Danio rerio ipo4 Importin-4 [F1QIP3]

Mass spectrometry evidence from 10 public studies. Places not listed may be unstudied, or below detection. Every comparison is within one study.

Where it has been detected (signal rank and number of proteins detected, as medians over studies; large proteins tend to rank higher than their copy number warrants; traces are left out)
- sperm — no. 730 of 4700 (1 study)
- embryo — no. 1600 of 5700 (2 studies, 850 to 2400)
- PAC2 cells — no. 1700 of 6400 (1 study)
- gastrointestinal tract — no. 1100 of 1700 (1 study)
- larval trunk — no. 2400 of 5700 (1 study)
- atrium — no. 2900 of 5300 (1 study)
- liver — no. 2900 of 5200 (1 study)
- ventricle — no. 2900 of 5000 (1 study)
- larva — no. 3300 of 6000 (1 study)

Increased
- whole eyes of adult zebrafish | bbs1 knockout vs wild type | quantified only in bbs1 knockout (n=4)

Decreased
- zebrafish PAC2 embryonic cell line cultured cells | day 28 (late stationary phase) vs day 4 (early exponential phase) | 2.1x (n=3)
- zebrafish PAC2 embryonic cell line cultured cells | day 18 (early stationary phase) vs day 7 (mid-exponential phase) | 1.9x (n=3)